## Oxidoreductase, Gfo/Idh/MocA family (SAUSA300_0213) in Staphylococcus aureus [A0A0H2XGR9]

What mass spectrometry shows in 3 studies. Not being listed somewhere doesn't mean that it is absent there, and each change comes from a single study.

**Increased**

• cells of Staphylococcus aureus USA300 LAC grown in TSB; 6 h vs 3 h of growth: 3.1x (n=4)
• cells of Staphylococcus aureus USA300 LAC grown in TSB; 16 h vs 3 h of growth: 3.5x (n=4)

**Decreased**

• Staphylococcus aureus USA300 Lac (JE2) cells; 6 µM L15 (5 h) vs DMSO: 1.6x (n=4)
• Staphylococcus aureus USA300 JE2 cultures in BHI broth; cefazolin (16 µg/mL) vs untreated: 1.9x (n=3)